OPG128 Protein OPG128 in Vaccinia virus

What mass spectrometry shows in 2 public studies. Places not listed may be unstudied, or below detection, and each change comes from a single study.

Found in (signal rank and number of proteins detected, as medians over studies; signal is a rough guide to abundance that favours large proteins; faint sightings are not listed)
HFFF-TERT fibroblasts (Homo sapiens with Vaccinia virus): #1700 of 7200 (1 study)

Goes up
human HFFF-TERT fibroblasts; vaccinia virus 6 h vs 18 h mock: 2.8-fold (n=3)
human HFFF-TERT fibroblasts; vaccinia virus 8 h vs 18 h mock: 6.6-fold (n=3)
human HFFF-TERT fibroblasts; vaccinia virus 12 h vs 18 h mock: 15-fold (n=3)
human HFFF-TERT fibroblasts; vaccinia virus 18 h vs 18 h mock: 25-fold (n=3)
human HFFF-TERT fibroblasts; C6L-deleted vs wild-type vaccinia virus infection (12 h): 1.4-fold (n=3)
human PANC-1 pancreatic carcinoma cells; vvDD-IL15 vaccinia virus infection vs mock: 3.3-fold (n=4)
human PANC-1 pancreatic carcinoma cells; vvDD-IL2 vaccinia virus infection vs mock: 4.4-fold (n=4)

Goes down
human HFFF-TERT fibroblasts; MG132 (from 2 h after infection) vs no MG132, in vaccinia virus infection at 12 h: 2.9-fold (n=3)